CERS2 (Uncharacterized protein) in Gallus gallus

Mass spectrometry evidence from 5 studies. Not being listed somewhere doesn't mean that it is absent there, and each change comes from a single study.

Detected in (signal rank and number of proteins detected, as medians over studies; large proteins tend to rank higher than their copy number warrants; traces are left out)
* chondrogenic micromass culture	#1000 of 5900 (1 study)
* liver	#1500 of 5300 (1 study)
* midbrain	#2700 of 5800 (1 study)
* DT40 cells	#2700 of 4100 (1 study)

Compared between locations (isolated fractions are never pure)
* migrasomes (collagen) vs cell body, in Gallus gallus embryo cells: 2.6x higher (n=3)